Title: Guanidine-soluble extracellular matrix proteome of vehicle-treated mouse E0771 mammary tumours (1 to 375 of 1879)

Tumours grown from E0771 mouse breast cancer cells in mice given vehicle, the control for the p38/DDR1/2 inhibitor doramapimod, were freeze-dried and fractionated. Cellular proteins were first stripped with a high-salt CHAPS buffer. The remaining pellet was then extracted with 6 M guanidine to recover the soluble portion of the extracellular matrix, which is the material described here.

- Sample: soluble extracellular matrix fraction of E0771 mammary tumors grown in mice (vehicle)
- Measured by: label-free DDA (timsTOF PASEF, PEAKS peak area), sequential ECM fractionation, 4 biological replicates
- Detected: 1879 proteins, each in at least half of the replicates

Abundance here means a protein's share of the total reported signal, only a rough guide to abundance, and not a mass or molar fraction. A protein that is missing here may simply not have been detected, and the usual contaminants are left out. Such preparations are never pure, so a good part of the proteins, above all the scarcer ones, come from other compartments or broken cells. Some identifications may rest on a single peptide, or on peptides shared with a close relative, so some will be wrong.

- Col1a1: 24%, annotated in: secreted and extracellular space
- Vim: 21%, annotated in: cytoplasm and cytoskeleton
- Col1a2: 8.8%, annotated in: secreted and extracellular space
- Col3a1: 7.9%, annotated in: secreted and extracellular space
- Lmna: 3.5%, annotated in: nucleus and nucleoplasm
- Plec: 2.5%, annotated in: cytoplasm and cytoskeleton
- Col18a1: 1.4%, annotated in: secreted and extracellular space
- Col6a2: 1.2%, annotated in: secreted and extracellular space
- Col6a1: 1.1%, annotated in: secreted and extracellular space
- Col4a1: 1%, annotated in: secreted and extracellular space
- Col5a2: 0.93%, annotated in: secreted and extracellular space
- Col4a2: 0.82%, annotated in: secreted and extracellular space
- Col5a1: 0.8%, annotated in: secreted and extracellular space
- Gapdh: 0.65%, annotated in: cytoplasm and cytosol
- Lamc1: 0.62%, annotated in: secreted and extracellular space
- Serpinh1: 0.49%, annotated in: endoplasmic reticulum
- Tpr: 0.48%, annotated in: nucleus and nuclear pore complex
- Fgg: 0.47%, annotated in: secreted
- Fgb: 0.47%, annotated in: secreted
- Lmnb1: 0.43%, annotated in: nucleus
- Hspa8: 0.42%, annotated in: cytoplasm and melanosome
- Hspg2: 0.4%, annotated in: secreted and extracellular space
- Fga: 0.32%, annotated in: secreted
- Eef1a1: 0.31%, annotated in: cytoplasm and nucleus
- Hspa5: 0.28%, annotated in: endoplasmic reticulum and melanosome
- Srsf1: 0.26%, annotated in: cytoplasm and nucleus
- Hnrnpf: 0.26%, annotated in: nucleus and nucleoplasm
- Hnrnpa3: 0.26%, annotated in: nucleus
- Srsf3: 0.25%, annotated in: nucleus and cytoplasm
- Nid1: 0.25%, annotated in: secreted and extracellular space
- Lamb1: 0.24%, annotated in: secreted and extracellular space
- Myh9: 0.23%, annotated in: cytoplasm and cytoskeleton
- H4c1: 0.22%, annotated in: nucleus and chromosome
- Immt: 0.22%, annotated in: mitochondrion
- Fn1: 0.22%, annotated in: secreted and extracellular space
- Rpl7a: 0.22%, annotated in: cytoplasm
- Nes: 0.22%
- Hnrnpm: 0.21%, annotated in: nucleus
- Clu: 0.21%, annotated in: secreted and nucleus
- Rpl13: 0.21%, annotated in: cytoplasm
- Rpl4: 0.2%, annotated in: cytoplasm
- Ncl: 0.2%, annotated in: nucleus and nucleolus
- Lama5: 0.2%, annotated in: secreted and extracellular space
- Tnc: 0.2%, annotated in: secreted and extracellular space
- Srsf7: 0.19%, annotated in: nucleus and cytoplasm
- Hnrnpu: 0.18%, annotated in: nucleus and chromosome
- Rpl3: 0.18%, annotated in: nucleus and nucleolus
- Hnrnpk: 0.18%, annotated in: cytoplasm and nucleus
- Calu: 0.17%, annotated in: endoplasmic reticulum and Golgi
- Rps8: 0.17%, annotated in: cytoplasm and membrane
- Hbb-b1: 0.16%
- Cavin1: 0.15%, annotated in: membrane and caveola
- Srsf2: 0.15%, annotated in: nucleus and nucleoplasm
- Sfpq: 0.15%, annotated in: nucleus and cytoplasm
- Vdac1: 0.14%, annotated in: mitochondrion and cell membrane
- Flnc: 0.14%, annotated in: cytoplasm and membrane
- Tubb5: 0.14%, annotated in: cytoplasm and cytoskeleton
- Tra2b: 0.13%, annotated in: nucleus
- Rpl6: 0.13%, annotated in: cytoplasm and cytosol
- Lmnb2: 0.13%, annotated in: nucleus
- Rps6: 0.12%, annotated in: cytoplasm and nucleus
- Vcp: 0.12%, annotated in: cytoplasm and cytosol
- Atad3a: 0.12%, annotated in: mitochondrion
- Nono: 0.12%, annotated in: nucleus and nucleolus
- Numa1: 0.11%, annotated in: nucleus and nucleoplasm
- Hsp90ab1: 0.11%, annotated in: cytoplasm and melanosome
- Hspa9: 0.11%, annotated in: mitochondrion and nucleus
- Snrnp70: 0.1%, annotated in: nucleus and nucleoplasm
- Hnrnpa2b1: 0.1%, annotated in: nucleus and nucleoplasm
- Pabpc1: 0.099%, annotated in: cytoplasm and stress granule
- Atp5f1a: 0.099%, annotated in: mitochondrion and cell membrane
- Rpl21: 0.092%, annotated in: cytoplasm and cytosol
- Cox5b: 0.091%, annotated in: mitochondrion
- Rps3: 0.089%, annotated in: cytoplasm and nucleus
- Ckap4: 0.089%, annotated in: endoplasmic reticulum and cell membrane
- Emilin2: 0.082%, annotated in: secreted and extracellular space
- Hnrnpc: 0.082%, annotated in: nucleus
- Rpl18: 0.081%, annotated in: cytoplasm and cytosol
- Flna: 0.078%, annotated in: cytoplasm and cell cortex
- Chmp4b: 0.078%, annotated in: cytoplasm and cytosol
- Srsf6: 0.078%, annotated in: nucleus
- Hnrnpa1: 0.077%, annotated in: nucleus and cytoplasm
- Matr3: 0.077%, annotated in: nucleus
- Crocc: 0.077%, annotated in: cytoplasm and cytoskeleton
- Pcbp1: 0.076%, annotated in: nucleus and cytoplasm
- Rpl8: 0.076%, annotated in: cytoplasm
- Vdac2: 0.076%, annotated in: mitochondrion and membrane
- H2bc9: 0.076%, annotated in: nucleus and chromosome
- Srrm2: 0.075%, annotated in: nucleus
- Vtn: 0.074%, annotated in: secreted and extracellular space
- Col16a1: 0.073%, annotated in: secreted and extracellular space
- Tgm2: 0.072%, annotated in: cytoplasm and cytosol
- Map1b: 0.072%, annotated in: cytoplasm and cytoskeleton
- Syncrip: 0.071%, annotated in: nucleus and nucleoplasm
- Hspd1: 0.07%, annotated in: mitochondrion
- Khsrp: 0.068%, annotated in: nucleus and cytoplasm
- Phb1: 0.066%, annotated in: mitochondrion and nucleus
- Rps2: 0.066%, annotated in: cytoplasm and nucleus
- Rps11: 0.066%, annotated in: cytoplasm and nucleus
- Tra2a: 0.066%, annotated in: nucleus
- Lgals1: 0.064%, annotated in: secreted and extracellular space
- Ddx5: 0.064%, annotated in: nucleus and nucleolus
- Tln1: 0.063%, annotated in: cell projection and ruffle membrane
- Ddx3x: 0.062%, annotated in: cell membrane and nucleus
- Hnrnpl: 0.061%, annotated in: nucleus and nucleoplasm
- Rpl7: 0.06%, annotated in: cytoplasm
- Rps9: 0.059%, annotated in: cytoplasm and nucleus
- Rpl24: 0.058%, annotated in: cytoplasm
- Ssr1: 0.058%, annotated in: endoplasmic reticulum
- Rps16: 0.057%, annotated in: cytoplasm and nucleus
- Rpl27a: 0.057%, annotated in: cytoplasm
- Chchd3: 0.056%, annotated in: mitochondrion and cytoplasm
- Ppia: 0.055%, annotated in: cytoplasm and secreted
- Sf3a1: 0.055%, annotated in: nucleus
- Srsf10: 0.053%, annotated in: nucleus
- Rps27a: 0.052%, annotated in: cytoplasm and nucleus
- Rpl17: 0.052%, annotated in: cytoplasm
- Snrpd3: 0.051%, annotated in: cytoplasm and cytosol
- Rpsa: 0.051%, annotated in: cell membrane and cytoplasm
- Npm1: 0.051%, annotated in: nucleus and nucleolus
- Acin1: 0.05%, annotated in: nucleus and nucleoplasm
- Pkm: 0.05%, annotated in: cytoplasm and nucleus
- Lgals3: 0.05%, annotated in: cytoplasm and nucleus
- Myl6: 0.05%
- Tubb6: 0.05%, annotated in: cytoplasm and cytoskeleton
- Srsf5: 0.05%, annotated in: nucleus
- Atp5f1b: 0.048%, annotated in: mitochondrion
- Rpl19: 0.047%, annotated in: cytoplasm
- Rnh1: 0.046%, annotated in: cytoplasm and nucleus
- Plg: 0.045%, annotated in: secreted
- Phb2: 0.045%, annotated in: mitochondrion and cytoplasm
- Son: 0.044%, annotated in: nucleus
- Hnrnph2: 0.044%, annotated in: nucleus and nucleoplasm
- Cox5a: 0.043%, annotated in: mitochondrion
- Rps4x: 0.043%, annotated in: cytoplasm and nucleus
- Agrn: 0.043%, annotated in: synapse and cell membrane
- Rpl28: 0.043%, annotated in: cytoplasm
- Rpl32: 0.042%, annotated in: cytoplasm
- Pdia3: 0.042%, annotated in: endoplasmic reticulum and melanosome
- Caprin1: 0.039%, annotated in: cytoplasm and cytoplasmic ribonucleoprotein granule
- Pxdn: 0.038%, annotated in: secreted and extracellular space
- Rpl15: 0.037%, annotated in: cytoplasm
- Cfl1: 0.037%, annotated in: nucleus and cytoplasm
- U2af2: 0.036%, annotated in: nucleus
- Anxa11: 0.036%, annotated in: cytoplasm and melanosome
- Rpl14: 0.036%, annotated in: cytoplasm
- Flnb: 0.036%, annotated in: cytoplasm and cell cortex
- Rplp0: 0.036%, annotated in: nucleus and cytoplasm
- Fbl: 0.035%, annotated in: nucleus and nucleolus
- Ewsr1: 0.035%, annotated in: nucleus and cytoplasm
- Snrpb: 0.035%, annotated in: cytoplasm and cytosol
- Hnrnpul2: 0.035%, annotated in: nucleus
- Eif3a: 0.034%, annotated in: cytoplasm and cytoskeleton
- Gpd2: 0.033%, annotated in: mitochondrion
- Cct3: 0.032%, annotated in: cytoplasm
- Uqcrh: 0.031%, annotated in: mitochondrion
- Ddx21: 0.031%, annotated in: nucleus and nucleolus
- Psmc2: 0.031%, annotated in: cytoplasm
- Nup98: 0.03%, annotated in: nucleus and nuclear pore complex
- Rnps1: 0.03%, annotated in: nucleus and cytoplasm
- Prph: 0.03%, annotated in: cytoplasm and cytoskeleton
- Ltbp4: 0.029%, annotated in: secreted and extracellular space
- Rpl34: 0.029%, annotated in: cytoplasm and cytosol
- Psmc3: 0.029%, annotated in: cytoplasm and nucleus
- Golga2: 0.029%, annotated in: Golgi and endoplasmic reticulum
- Slc25a24: 0.028%, annotated in: mitochondrion
- Rcn1: 0.028%, annotated in: endoplasmic reticulum
- Ruvbl1: 0.028%, annotated in: nucleus and nucleoplasm
- Rpl18a: 0.028%, annotated in: cytoplasm
- Dhx15: 0.027%, annotated in: nucleus and nucleolus
- Canx: 0.027%, annotated in: endoplasmic reticulum and mitochondrion
- Dhx9: 0.027%, annotated in: nucleus and nucleoplasm
- Anxa2: 0.027%, annotated in: secreted and extracellular space
- Serpinc1: 0.027%, annotated in: secreted and extracellular space
- Snrpd2: 0.026%, annotated in: cytoplasm and cytosol
- Gtpbp4: 0.026%, annotated in: nucleus and nucleolus
- Apoa1: 0.026%, annotated in: secreted
- Map4: 0.025%, annotated in: cytoplasm and cytoskeleton
- Rps3a: 0.025%, annotated in: cytoplasm and nucleus
- Emilin1: 0.025%, annotated in: secreted and extracellular space
- Eef2: 0.025%, annotated in: cytoplasm and nucleus
- Trim28: 0.025%, annotated in: nucleus
- Ecm1: 0.025%, annotated in: secreted and extracellular space
- Pdlim2: 0.025%, annotated in: cytoplasm and cytoskeleton
- Vcan: 0.025%, annotated in: secreted and extracellular space
- Rpl23: 0.025%, annotated in: cytoplasm
- H2-D1: 0.024%, annotated in: membrane
- Rcn2: 0.024%, annotated in: endoplasmic reticulum
- Hnrnpd: 0.024%, annotated in: nucleus and cytoplasm
- P4hb: 0.023%, annotated in: endoplasmic reticulum and melanosome
- Lama4: 0.023%, annotated in: secreted and extracellular space
- Sec13: 0.023%, annotated in: cytoplasmic vesicle and copii-coated vesicle membrane
- Rbm39: 0.023%, annotated in: nucleus
- Hnrnph1: 0.023%, annotated in: nucleus and nucleoplasm
- Ppfibp1: 0.023%, annotated in: cytoplasm and cell cortex
- Aldoa: 0.023%, annotated in: cytoplasm and myofibril
- Rps25: 0.023%, annotated in: cytoplasm
- Fbn1: 0.023%, annotated in: secreted and extracellular space
- Nup62: 0.023%, annotated in: nucleus and nuclear pore complex
- Mfap5: 0.023%, annotated in: secreted and extracellular space
- Tmpo: 0.023%, annotated in: nucleus and chromosome
- Tomm22: 0.023%, annotated in: mitochondrion
- Luc7l2: 0.022%, annotated in: nucleus and nucleoplasm
- Rbm25: 0.022%, annotated in: nucleus and cytoplasm
- Rps21: 0.022%, annotated in: cytoplasm and cytosol
- Rps20: 0.022%, annotated in: cytoplasm
- Hnrnpa0: 0.022%, annotated in: nucleus
- Tuba1c: 0.022%, annotated in: cytoplasm and cytoskeleton
- Nup214: 0.022%, annotated in: nucleus and nuclear pore complex
- Prpf40a: 0.021%, annotated in: nucleus
- Eif5a: 0.021%, annotated in: cytoplasm and nucleus
- Eif4a1: 0.021%, annotated in: cytoplasm and perinuclear region
- Tpi1: 0.021%, annotated in: cytoplasm
- Eef1d: 0.021%, annotated in: nucleus
- Clint1: 0.021%, annotated in: cytoplasm and perinuclear region
- Nedd4: 0.021%, annotated in: cytoplasm and nucleus
- Sec63: 0.02%, annotated in: endoplasmic reticulum
- Rpl13a: 0.02%, annotated in: cytoplasm
- S100a9: 0.02%, annotated in: secreted and cytoplasm
- Epb41l2: 0.02%, annotated in: cytoplasm and cytoskeleton
- Diaph1: 0.02%, annotated in: cell membrane and cell projection
- Thrap3: 0.02%, annotated in: nucleus and nucleoplasm
- Calm1: 0.02%, annotated in: cytoplasm and cytoskeleton
- Psmc4: 0.02%, annotated in: cytoplasm and nucleus
- Rpl10: 0.02%, annotated in: cytoplasm
- Alb: 0.019%, annotated in: secreted
- Bgn: 0.019%, annotated in: secreted and extracellular space
- Lrp1: 0.019%, annotated in: cell membrane and membrane
- Ddx17: 0.019%, annotated in: nucleus and nucleolus
- Erlin2: 0.019%, annotated in: endoplasmic reticulum
- Nup54: 0.019%, annotated in: nucleus and nuclear pore complex
- Hsp90b1: 0.019%, annotated in: endoplasmic reticulum and sarcoplasmic reticulum lumen
- Hba: 0.018%
- Snw1: 0.018%, annotated in: nucleus
- Cttn: 0.018%, annotated in: cytoplasm and cytoskeleton
- Larp1: 0.018%, annotated in: cytoplasm and cytoplasmic granule
- Ctsb: 0.018%, annotated in: lysosome and melanosome
- Pdia6: 0.018%, annotated in: endoplasmic reticulum and cell membrane
- Ltbp1: 0.018%, annotated in: secreted and extracellular space
- Apool: 0.018%, annotated in: mitochondrion
- Nop56: 0.018%, annotated in: nucleus and nucleolus
- Cct2: 0.018%, annotated in: cytoplasm
- Eno1: 0.018%, annotated in: cytoplasm and cell membrane
- Rbm14: 0.018%, annotated in: nucleus and nucleolus
- Actb: 0.018%, annotated in: cytoplasm and cytoskeleton
- Serbp1: 0.017%, annotated in: cytoplasm and nucleus
- Cct5: 0.017%, annotated in: cytoplasm and cytoskeleton
- Nup35: 0.017%, annotated in: nucleus and nuclear pore complex
- Tufm: 0.017%, annotated in: mitochondrion
- Rae1: 0.017%, annotated in: cytoplasm and nucleus
- Pdia4: 0.017%, annotated in: endoplasmic reticulum and melanosome
- Eea1: 0.017%, annotated in: cytoplasm and early endosome membrane
- Tcerg1: 0.017%, annotated in: nucleus
- Ruvbl2: 0.017%, annotated in: nucleus and nucleoplasm
- Fubp1: 0.016%, annotated in: nucleus
- Tcp1: 0.016%, annotated in: cytoplasm and cytosol
- Rrbp1: 0.016%, annotated in: endoplasmic reticulum
- Rplp2: 0.016%
- Raly: 0.016%, annotated in: nucleus
- Rpl36: 0.016%, annotated in: cytoplasm and cytosol
- Eif3d: 0.016%, annotated in: cytoplasm
- Hnrnpab: 0.016%, annotated in: nucleus and cytoplasm
- Lamb2: 0.016%, annotated in: secreted and extracellular space
- Dnaja2: 0.016%, annotated in: membrane
- Iqgap1: 0.016%, annotated in: cell membrane and nucleus
- Dpysl2: 0.016%, annotated in: cytoplasm and cytosol
- Pfn1: 0.016%, annotated in: cytoplasm and cytoskeleton
- Rpl9: 0.016%, annotated in: cytoplasm
- Ppig: 0.016%, annotated in: nucleus
- U2af1: 0.016%, annotated in: nucleus
- Anxa7: 0.016%
- Aldh2: 0.016%, annotated in: mitochondrion
- Atp5pf: 0.015%, annotated in: mitochondrion
- Srrt: 0.015%, annotated in: nucleus and nucleoplasm
- Ngp: 0.015%, annotated in: secreted and cytoplasmic granule
- Lgals3bp: 0.015%, annotated in: secreted and extracellular space
- Pcbp2: 0.015%, annotated in: nucleus and cytoplasm
- Slc25a5: 0.015%, annotated in: mitochondrion and membrane
- Zyx: 0.015%, annotated in: cytoplasm and cytoskeleton
- Emd: 0.015%, annotated in: nucleus
- Rps17: 0.015%, annotated in: cytoplasm and nucleus
- Ptges3: 0.015%, annotated in: cytoplasm
- Snrpf: 0.015%, annotated in: cytoplasm and cytosol
- Postn: 0.015%, annotated in: Golgi and secreted
- Cltc: 0.015%, annotated in: cytoplasmic vesicle membrane and membrane
- Khdrbs1: 0.015%, annotated in: nucleus and cytoplasm
- Chmp5: 0.014%, annotated in: cytoplasm and cytosol
- Sf3a3: 0.014%, annotated in: nucleus
- Sec31a: 0.014%, annotated in: cytoplasm and cytoplasmic vesicle
- Hspb1: 0.014%, annotated in: cytoplasm and nucleus
- Hadha: 0.014%, annotated in: mitochondrion
- Fus: 0.014%, annotated in: nucleus
- Puf60: 0.014%, annotated in: nucleus
- Mov10: 0.013%, annotated in: cytoplasm and p-body
- Dcn: 0.013%, annotated in: secreted and extracellular space
- Tubb3: 0.013%, annotated in: cytoplasm and cytoskeleton
- Rps14: 0.013%, annotated in: cytoplasm and nucleus
- Kif5b: 0.013%, annotated in: cytoplasm and cytoskeleton
- Cct6a: 0.013%, annotated in: cytoplasm
- Uba1: 0.013%, annotated in: cytoplasm and mitochondrion
- Anxa1: 0.013%, annotated in: nucleus and cytoplasm
- Cavin2: 0.013%, annotated in: cytoplasm and cytosol
- Bclaf1: 0.013%, annotated in: cytoplasm and nucleus
- Rps18: 0.013%, annotated in: cytoplasm
- Os9: 0.013%, annotated in: endoplasmic reticulum
- Rpl5: 0.013%, annotated in: cytoplasm and nucleus
- Golga3: 0.013%, annotated in: cytoplasm and Golgi
- Aifm1: 0.013%, annotated in: mitochondrion and cytoplasm
- Akap8: 0.013%, annotated in: nucleus and nucleolus
- Snrpe: 0.013%, annotated in: cytoplasm and cytosol
- Stoml2: 0.012%, annotated in: cell membrane and mitochondrion
- Elavl1: 0.012%, annotated in: cytoplasm and nucleus
- Nop58: 0.012%, annotated in: nucleus and nucleolus
- Nup43: 0.012%, annotated in: chromosome and centromere
- Psmc5: 0.012%, annotated in: cytoplasm and nucleus
- Hsp90aa1: 0.012%, annotated in: nucleus and cytoplasm
- Ktn1: 0.012%, annotated in: endoplasmic reticulum
- Atp5pd: 0.012%, annotated in: mitochondrion
- Sltm: 0.012%, annotated in: nucleus
- Plin3: 0.012%, annotated in: lipid droplet and endosome membrane
- Psmc6: 0.012%, annotated in: cytoplasm and nucleus
- Rbmxl1: 0.012%, annotated in: nucleus
- Sart1: 0.012%, annotated in: nucleus
- Akap8l: 0.012%, annotated in: nucleus and pml body
- Rack1: 0.012%, annotated in: cell membrane and cytoplasm
- Edc4: 0.012%, annotated in: cytoplasm and p-body
- Cep131: 0.012%, annotated in: cytoplasm and cytoskeleton
- Rps26: 0.012%, annotated in: cytoplasm and cytosol
- Tomm70: 0.012%, annotated in: mitochondrion
- Asph: 0.012%, annotated in: endoplasmic reticulum and sarcoplasmic reticulum membrane
- Lman1: 0.011%, annotated in: endoplasmic reticulum and Golgi
- Erh: 0.011%, annotated in: nucleus
- Tubb4b: 0.011%, annotated in: cytoplasm and cytoskeleton
- Tmed10: 0.011%, annotated in: endoplasmic reticulum and Golgi
- Eppk1: 0.011%, annotated in: cytoplasm and cytoskeleton
- Cnbp: 0.011%, annotated in: nucleus and cytoplasm
- Txndc5: 0.011%, annotated in: endoplasmic reticulum
- Mfap2: 0.011%, annotated in: secreted and extracellular space
- Safb: 0.011%, annotated in: nucleus
- Ddost: 0.011%, annotated in: endoplasmic reticulum
- Snd1: 0.011%, annotated in: cytoplasm and nucleus
- Anp32e: 0.011%, annotated in: cytoplasm and nucleus
- Upf1: 0.011%, annotated in: cytoplasm and p-body
- Ikbip: 0.011%, annotated in: endoplasmic reticulum
- Vdac3: 0.011%, annotated in: mitochondrion and membrane
- Supt16h: 0.011%, annotated in: nucleus and chromosome
- Lpp: 0.011%, annotated in: nucleus and cytoplasm
- S100a11: 0.011%, annotated in: cytoplasm and nucleus
- Supt5h: 0.011%, annotated in: nucleus
- Mcm3: 0.01%, annotated in: nucleus and chromosome
- Rtn4: 0.01%, annotated in: endoplasmic reticulum and cell membrane
- Ywhaz: 0.01%, annotated in: cytoplasm and melanosome
- Phgdh: 0.01%
- Rpl11: 0.01%, annotated in: nucleus and nucleolus
- Tgfbi: 0.01%, annotated in: secreted and extracellular space
- Eif3c: 0.01%, annotated in: cytoplasm
- Bag3: 0.01%, annotated in: nucleus and cytoplasm
- Cox4i1: 0.01%, annotated in: mitochondrion
- Fip1l1: 0.01%, annotated in: nucleus
- Ddx27: 0.01%, annotated in: nucleus and nucleolus
- FAM120A: 0.01%, annotated in: cytoplasm and cell membrane
- Gigyf2: 0.01%
- Rps12: 0.01%, annotated in: nucleus and nucleolus
- Stat1: 0.0098%, annotated in: cytoplasm and nucleus
- Ran: 0.0098%, annotated in: nucleus and cytoplasm
- Slk: 0.0098%, annotated in: cytoplasm
- Mad1l1: 0.0098%, annotated in: nucleus and chromosome
- Tnks1bp1: 0.0097%, annotated in: nucleus and cytoplasm
- Chchd6: 0.0097%, annotated in: mitochondrion
- Mcm2: 0.0097%, annotated in: nucleus and chromosome
- Rpl30: 0.0094%, annotated in: cytoplasm
- Txn: 0.0094%, annotated in: nucleus and cytoplasm
- Ndufb10: 0.0094%, annotated in: mitochondrion
- Znf326: 0.0093%, annotated in: nucleus
- Grn: 0.0093%, annotated in: secreted and lysosome

Fibrillar collagens I and III dominate, together with basement-membrane components such as collagen IV, laminins, nidogen-1 and perlecan (Hspg2). Nuclear envelope and cytoskeletal proteins (lamin A/C, vimentin, plectin) persist because they resist the salt–detergent wash. Fibrinogen chains reflect clotted plasma trapped in the tissue.